**Mus musculus Fuca1 (Tissue alpha-L-fucosidase) [Q99LJ1]**

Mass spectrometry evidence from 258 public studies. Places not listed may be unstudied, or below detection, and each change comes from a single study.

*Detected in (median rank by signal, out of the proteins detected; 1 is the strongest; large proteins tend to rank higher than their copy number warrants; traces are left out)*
- large intestine | no. 770 of 7300 (1 study)
- small intestine epithelium | no. 650 of 4200 (2 studies, 530 to 770)
- intestinal epithelial cells | no. 1000 of 7300 (1 study)
- prostate | no. 680 of 3100 (2 studies, 380 to 980)
- urine | no. 310 of 610 (5 studies, 200 to 410)
- blood plasma | no. 400 of 1000 (6 studies, 360 to 1300)
- small intestine | no. 990 of 6000 (2 studies, 900 to 1100)
- ascites | no. 500 of 1500 (2 studies, 380 to 620)
- cerebrospinal fluid | no. 600 of 1900 (4 studies, 520 to 640)
- blood serum | no. 460 of 840 (3 studies, 270 to 530)
- intestine | no. 1400 of 7600 (3 studies, 1000 to 2400)
- podocytes | no. 1500 of 7400 (1 study)
- IMG microglial cells | no. 1500 of 7700 (2 studies, 1300 to 1800)
- granulosa cells | no. 1000 of 3200 (1 study)
- tear fluid | no. 760 of 1300 (2 studies, 440 to 1100)
- proximal colon | no. 1600 of 5900 (1 study)
- colon epithelial cells | no. 1700 of 5800 (4 studies, 630 to 2800)
- sperm | no. 1500 of 4200 (3 studies, 1400 to 1800)
- astrocytes | no. 1900 of 6800 (2 studies, 710 to 3100)
- synovial fluid | no. 1000 of 2000 (1 study)
- jejunum | no. 1800 of 5400 (3 studies, 960 to 2200)
- colon epithelium (Mus musculus with Citrobacter rodentium) | no. 2000 of 6300 (1 study)
- distal colon | no. 1900 of 6000 (1 study)
- stomach | no. 2200 of 7700 (3 studies, 1900 to 3300)
- Paneth cells | no. 1700 of 4600 (1 study)
- Paneth cells (Mus musculus with Salmonella enterica) | no. 1700 of 4600 (1 study)
- neuroblastoma tumor | no. 2400 of 8200 (2 studies, 1900 to 2800)
- calvarial osteoblasts | no. 1800 of 4800 (1 study)
- liver endothelial cells | no. 1700 of 4100 (1 study)
- aortic root | no. 1300 of 2400 (1 study)
- intestinal organoids | no. 2000 of 5300 (2 studies, 1700 to 2300)
- cultured microglia | no. 2300 of 7000 (1 study)
- Th17 cells | no. 2200 of 6000 (1 study)
- spinal cord neural stem cells | no. 2100 of 5400 (1 study)
- γδT17 cells | no. 2200 of 6100 (1 study)
- nucleus pulposus | no. 1900 of 4300 (1 study)
- J774A.1 cells | no. 2300 of 5900 (1 study)
- dorsal root ganglion macrophages | no. 1300 of 1900 (1 study)
- lung fibroblasts | no. 2500 of 7100 (1 study)
- gonadal adipose tissue | no. 2400 of 6400 (1 study)
- visceral adipose tissue | no. 2400 of 6300 (2 studies, 960 to 3900)
- mini-oocytes | no. 2400 of 6000 (1 study)
- ileum | no. 2400 of 6100 (1 study)
- splenic red pulp macrophages | no. 2500 of 6400 (1 study)
- C2C12 cells | no. 2700 of 7200 (1 study)
- kidney (Mus musculus with Mouse kidney parvovirus) | no. 1400 of 2100 (1 study)
- colon | no. 2100 of 4400 (8 studies, middle half 1600 to 2200)
- microglia | no. 2500 of 6000 (7 studies, 1700 to 3200)
- kidney tubules | no. 2500 of 6100 (2 studies, 2300 to 2700)
- spinal cord macrophages | no. 2900 of 8400 (1 study)
- kidney | no. 2500 of 6000 (15 studies, middle half 2200 to 3400)
- cortico-hippocampal neurons | no. 2000 of 3800 (1 study)
- lung neutrophils | no. 2000 of 3800 (1 study)
- gastric epithelial cells | no. 2100 of 4400 (1 study)
- fibroblasts | no. 2900 of 7900 (1 study)
- somites | no. 2800 of 7500 (1 study)
- GT1-7 cells | no. 2000 of 3700 (1 study)
- macrophages | no. 2500 of 5500 (2 studies, 2300 to 2700)
- pancreatic islets | no. 3200 of 8400 (3 studies, 1500 to 4500)
- epididymal white adipose tissue | no. 2700 of 6200 (3 studies, 1800 to 2800)
- brain endothelial cells | no. 2800 of 6400 (2 studies, 1900 to 3600)
- anterior presomitic mesoderm | no. 3000 of 7500 (1 study)
- testis | no. 2800 of 6600 (6 studies, 1200 to 4300)
- bone marrow neutrophils | no. 2300 of 4100 (2 studies, 1900 to 2600)
- cecum | no. 2300 of 4200 (1 study)
- bone marrow-derived macrophages | no. 2800 of 6300 (5 studies, 2200 to 3300)
- blood myeloid cells | no. 2800 of 6000 (1 study)
- full-grown oocytes | no. 2400 of 4200 (1 study)
- paw skin | no. 3000 of 6900 (2 studies, 2900 to 3100)
- saliva | no. 1900 of 2700 (1 study)
- cortex | no. 3000 of 6700 (1 study)
- cortical astrocytes | no. 3000 of 6500 (1 study)
- posterior presomitic mesoderm | no. 3200 of 7400 (1 study)
- subcutaneous adipose tissue | no. 3000 of 6200 (2 studies, 2200 to 3800)
- bone marrow | no. 3300 of 7600 (2 studies, 2600 to 4000)
- glomeruli | no. 3700 of 9700 (1 study)
- Y1 cells | no. 2200 of 3400 (1 study)
- skin fibroblasts | no. 2800 of 5400 (1 study)
- NSC-34 cells | no. 3100 of 6300 (1 study)
- NCU10K cells | no. 2300 of 3600 (1 study)
- Neuro-2a cells | no. 3300 of 7200 (2 studies, 2200 to 4500)
- RAW264.7 cells | no. 2900 of 5300 (3 studies, 1800 to 3000)
- blood basophils | no. 2400 of 3700 (1 study)
- preosteoclasts | no. 2900 of 5600 (1 study)
- brown adipose tissue | no. 3000 of 5600 (6 studies, 2500 to 4300)
- alveolar macrophages | no. 2600 of 4000 (1 study)
- peritoneal macrophages | no. 3400 of 6800 (1 study)
- immortalized bone marrow-derived macrophages | no. 3000 of 5100 (3 studies, 2900 to 4100)
- colon (Mus musculus with Citrobacter rodentium) | no. 2900 of 4700 (1 study)
- spinal cord stem cell cultures | no. 2900 of 4900 (1 study)
- dorsal root ganglion | no. 3800 of 7900 (3 studies, 3500 to 4200)
- N9 microglia | no. 3400 of 6300 (1 study)
- lymph node T cells | no. 3600 of 7000 (1 study)
- subcutaneous white adipose tissue | no. 3400 of 6100 (3 studies, 2500 to 4600)
- lung | no. 3600 of 6800 (10 studies, middle half 2900 to 3800)
- B16 cells | no. 3200 of 5600 (1 study)
- calvaria | no. 3000 of 4600 (1 study)
- embryonic fibroblasts | no. 3700 of 6900 (7 studies, 2600 to 5500)
- cortical cultures | no. 2900 of 4200 (1 study)
- gonadal white adipocytes | no. 3900 of 7600 (1 study)
- hippocampus | no. 3800 of 7100 (4 studies, 2800 to 5100)
- thymus | no. 4000 of 7900 (2 studies, 3900 to 4200)
- liver | no. 3800 of 7000 (20 studies, middle half 3600 to 4500)
- forebrain | no. 4000 of 7600 (1 study)
- T cells | no. 3500 of 5700 (2 studies, 2400 to 4600)
- tenocytes | no. 3600 of 6200 (1 study)
- cytotoxic T cells | no. 3800 of 6800 (2 studies, 3700 to 3900)
- CD4+ T cells | no. 3900 of 7100 (4 studies, 2700 to 4200)
- BV-2 cells | no. 4300 of 8100 (1 study)
- sciatic nerve | no. 4000 of 7000 (3 studies, 3300 to 4200)
- CD8+ T cells | no. 4000 of 6900 (6 studies, 3000 to 4700)
- ovary | no. 4000 of 6900 (2 studies)
- hepatoma cells | no. 4500 of 8600 (1 study)
- heart left ventricle | no. 3400 of 5000 (1 study)
- activated splenocytes | no. 3500 of 5000 (1 study)
- spleen | no. 4500 of 8200 (6 studies, 2900 to 5300)
- embryonic stem cells | no. 4200 of 7000 (4 studies, 3300 to 4500)
- liver sinusoidal endothelial cells | no. 4100 of 6500 (1 study)
- brain | no. 4500 of 7800 (7 studies, 2400 to 7400)
- BMA3.1A7 cells | no. 3800 of 5500 (1 study)
- hippocampal neurons | no. 4400 of 7300 (2 studies, 3700 to 5200)
- pancreas | no. 4500 of 7400 (2 studies, 4400 to 4500)
- thoracic aorta | no. 4800 of 7900 (1 study)
- round spermatids | no. 4500 of 7000 (1 study)
- diaphragm | no. 4300 of 6100 (1 study)
- spermatogonia | no. 4700 of 7300 (1 study)
- cerebellum | no. 4600 of 7000 (2 studies, 4500 to 4700)
- MIN6 cells | no. 5100 of 8300 (1 study)
- pluripotent stem cells | no. 4700 of 7000 (1 study)
- B cells | no. 4900 of 7500 (1 study)
- pancreatic cancer cells | no. 4800 of 7100 (1 study)
- kidney glomerulus | no. 5700 of 8800 (1 study)
- primary neurons | no. 6000 of 9200 (1 study)

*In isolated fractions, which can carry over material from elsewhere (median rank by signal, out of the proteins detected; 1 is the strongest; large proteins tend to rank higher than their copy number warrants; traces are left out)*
- brain endothelial cells, culture medium | no. 330 of 2000 (1 study)
- 8661 pancreatic cancer cells, culture medium | no. 560 of 2600 (1 study)
- 9091 pancreatic cancer cells, culture medium | no. 610 of 2700 (1 study)
- mesothelial cells, membranes | no. 1200 of 6000 (1 study)
- bone marrow, membranes | no. 2200 of 8500 (1 study)

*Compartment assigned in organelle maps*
- lysosome | kidney, E14TG2a cells

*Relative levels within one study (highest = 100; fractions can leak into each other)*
- cultured microglia 100, BV-2 cells 25, microglia 4
- kidney 100, liver 36, brain 30
- large intestine 100, small intestine 63, kidney 47, stomach 33, down to heart 8
- paw skin 100, dorsal root ganglion 90, sciatic nerve 76, dorsal spinal cord 46
- fractions of 4T1 cells: motile vesicles 100, 2800 g pellet 45, blebbisomes 36, large extracellular vesicles 21, down to small extracellular vesicles 16

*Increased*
- conditioned medium of lethally irradiated mouse 3T3-J2 fibroblast feeder cells | low-quality vs standard-quality feeder layer, medium at 16 h | 2.3× (n=3)
- splenic CD23+ B cells from mice, purified and stimulated in vitro | TLR9 ligand added vs none, in Rock1 knockout B cells stimulated with anti-IgM and anti-CD40 | 1.4× (n=4)
- B cells purified from lymph nodes of adult C57BL/6 mice | anti-CD40 (40 h) vs naive | 1.5× (n=3)
- B cells purified from lymph nodes of adult C57BL/6 mice | anti-IgM (40 h) vs naive | 1.6× (n=3)
- mouse Ba/F3 cells expressing FLT3-ITD with the insertion in the juxtamembrane domain | quizartinib (24 h) vs untreated | 1.9× (n=4)
- C2C12 mouse myoblast cells | Zbed6 knockout vs wild type | 2.1×
- cerebrospinal fluid of 3-month-old C57BL/6J mice | pexidartinib (PLX3397) microglia depletion vs untreated control | 1.9× (n=9)
- cultured mouse cells with wild-type ZNG1 | Beng50 vs untreated, wild-type cells | quantified only in WT Beng50 (n=4)
- mouse embryonic fibroblasts and early iPSC colonies during reprogramming with Yamanaka factors | CYLD-deficient vs wild-type, day 3 of reprogramming | 1.5× (n=3)
- conditioned Opti-MEM medium (secretome) of doxycycline-induced Cas9 mouse embryonic fibroblasts | Dmxl1 and Dmxl2 double knockout vs control sgRNA | 2.9× (n=5)
- primary hepatocytes isolated from mouse liver, cultured | Lrrc58 siRNA B vs scramble siRNA | 1.3× (n=5)
- neutrophils differentiated from mouse Hoxb8 cells for 4 days vs mouse Hoxb8 cell-derived progenitors, before differentiation | day 4 neutrophils vs day 0 progenitors, control cells | 3.9× (n=3)
- immortalized bone-marrow-derived macrophages from mice | extracellular lipid IVa vs extracellular Kdo2-lipid A (1 ng/mL, 24 h) | 3.2× (n=3)
- mini-gut organoids grown from mouse Lgr5+ intestinal stem cells in Matrigel | differentiated enterocyte-like state (Wnt inhibition with IWP-2) vs crypt-like state (Wnt stimulation with CHIR99021) | 1.7× (n=3)
- mini-gut organoids grown in Matrigel from mouse Lgr5+ intestinal stem cells | differentiated (Wnt inhibition, IWP-2) vs crypt-like (Wnt stimulation, CHIR99021) | 1.7× (n=3)
- kidney of adult male C57Bl6 mice | 30% caloric restriction vs ad libitum feeding, both with vehicle | quantified only in restriction + vehicle (n=5)
- quiescent primary lung fibroblasts from mice, grown to confluence in culture | 450 mOsm/l medium vs 350 mOsm/l control, both at 37 °C | 1.6× (n=2)
- quiescent primary lung fibroblasts from mice, grown to confluence in culture | 32 °C vs 37 °C, both in 350 mOsm/l medium | 1.5× (n=2)
- acutely isolated (CD11b MACS) microglia from mice | Cln3Δex7/8 homozygous vs control, at 12 months of age | 1.9× (n=4)
- pancreatic islets of female mice | beta-cell Vps41 knockout vs floxed control | 1.9× (n=3)
- prostate tissue of mice | hormone pellet (8 weeks) vs untreated | 5.4× (n=7)
- sorted male germ cells from mouse testis | zygotene vs leptotene spermatocytes | 2.3× (n=3)

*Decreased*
- 3T3-L1 adipocytes differentiated in culture | Lactobacillus reuteri lysate vs untreated, day 8 of differentiation | 2.3× (n=4)
- secreted proteins in concentrated culture supernatant of mouse 9091 pancreatic cancer cells | trametinib plus nintedanib (3 days) vs untreated | 1.7× (n=3)
- blood plasma of haptoglobin-knockout mice | 5 days after Trypanosoma brucei brucei infection vs before infection, in haptoglobin-knockout mice | 2.6× (n=4)
- membrane fraction of bone marrow cells from INR leukemic mice co-cultured with bone marrow endothelial cells | Compound 27 Elovl1 inhibitor (7 days) vs vehicle | 1.7× (n=3)
- bone marrow-derived macrophages differentiated in vitro with M-CSF from C57BL/6J mice | LPS (10 ng/ml, 24 h) vs untreated | 1.5× (n=4)
- brown adipose tissue of mice | Emc3 knockout vs floxed control | 2.2× (n=3)
- primary CD4+ T cells from mice transduced with an empty vector | CD3/CD28 activation for 48 h vs non-stimulated, empty vector | 1.6× (n=4)
- CD8+ T cells from wild-type mice | CD3/CD28 stimulation for 48 h vs not stimulated, Foxk1 knockout | 2× (n=4)
- medium conditioned for 24 h by gonadal white adipose tissue adipocytes from high-fat-diet-fed mice | medium from Atg7 knockout adipocytes vs medium from wild type adipocytes, both on high-fat diet | 1.5× (n=4)
- immortalized adult-derived mouse microglial (IMG) cells | LPS (24 h) vs untreated, in wild type cells | 2.4× (n=3)
- immortalized adult-derived mouse microglial (IMG) cells | LPS (24 h) vs untreated, in Kdm5b knockout cells | 1.6× (n=3)
- immortalized bone-marrow-derived macrophages from mice | extracellular Kdo2-lipid A (1 ng/mL, 24 h) vs untreated | 3.4× (n=3)
- immortalized bone-marrow-derived macrophages from mice | Pam3CSK4 priming then transfected Kdo2-lipid A vs untreated | 5.2× (n=3)
- extracellular vesicles from J774 mouse macrophage cultures | Coxiella burnetii infection vs uninfected | 1.6×
- liver of mice fed a choline-deficient, L-amino acid-defined, high-fat diet | CGI-58 ASO vs control ASO, both on CDAHFD | 1.7× (n=6)
- mouse macrophages in culture | Neisseria OMVs (50 µg/mL, 24 h) vs PBS | 4.4× (n=3)
- cultured primary mouse mast cells | IL-4 vs untreated | 2.5× (n=4)
- cultured primary mouse mast cells | IgE and IL-4 vs untreated | 2.2× (n=4)
- cultured primary mouse mast cells | IL-4 and IL-33 vs untreated | 3.3× (n=4)
- cultured primary mouse mast cells | IgE, IL-4 and IL-33 vs untreated | 3.4× (n=4)
- mouse MBEC4 brain microvascular endothelial cells | low arginine vs normal arginine medium, both with DMSO | 1.7× (n=3)
- MutuDC dendritic cell line from mouse | CpG vs mock | 4.1× (n=3)
- MutuDC dendritic cell line from mouse | bafilomycin A1 vs mock | 2.6× (n=3)
- sciatic nerve of C57BL/6J mice | 14-week-old vs 4-week-old females | 1.6× (n=3)

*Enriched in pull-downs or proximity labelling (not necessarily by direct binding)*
- anti-HA pull-downs from immortalized mouse embryonic fibroblasts | LysoTag lysosome IP vs mock IP, wild-type VPS35 | 42× (n=6)
- anti-HA pull-downs from immortalized mouse embryonic fibroblasts | LysoTag lysosome IP vs mock IP, VPS35 D620N | 57× (n=6)
- anti-HA pull-downs from homozygous VPS35 D620N knock-in mouse embryonic fibroblasts | LysoTag lysosome IP vs mock IP | 19× (n=6)
- lysosomal immunoprecipitates from doxycycline-inducible Cas9 mouse embryonic fibroblasts expressing TMEM192 tags | TMEM192-3xHA Lyso-IP vs TMEM192-2xFlag control IP | 4.3× (n=4)
- phagosome lumen proximity-labeling pull-downs from immortalized mouse bone marrow-derived macrophages | HRP-coated E. coli phagosome labeling vs unlabeled E. coli control | quantified only in HRP E. coli (n=3)
- lysosome immunoprecipitates from liver of adult mice | LysoTag (L+) lysosome IP vs control (L-) IP | 59× (n=3)
- anti-HA lysosome immunoprecipitates from mouse Neuro-2a neuroblastoma cells | TMEM192-3xHA anti-HA LysoIP vs untagged background, cells without human APOE | 31× (n=3)
- anti-HA lysosome immunoprecipitates from mouse Neuro-2a neuroblastoma cells | TMEM192-3xHA anti-HA LysoIP vs untagged background, cells expressing human APOE3 | 440× (n=3)
- anti-HA lysosome immunoprecipitates from mouse Neuro-2a neuroblastoma cells | TMEM192-3xHA anti-HA LysoIP vs untagged background, cells expressing human APOE4 | 69× (n=3)

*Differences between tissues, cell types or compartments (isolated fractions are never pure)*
- extracellular vesicles from mouse 4T1 breast cancer cells | MoVes vs small EVs | 6.9× higher (n=3)
- extracellular vesicles from mouse 4T1 breast cancer cells | MoVes vs large EVs | 4× higher (n=3)
- Mus musculus | dorsal spinal cord vs dorsal root ganglia | 1.9× lower (n=6)
- Mus musculus | kidney vs brain | 3.3× higher (n=2)
- Mus musculus | pDC vs cDC1 | 6.6× lower (n=4)
- Mus musculus | epithelial cell-enriched fraction vs whole jejunum tissue | 2.3× higher (n=9)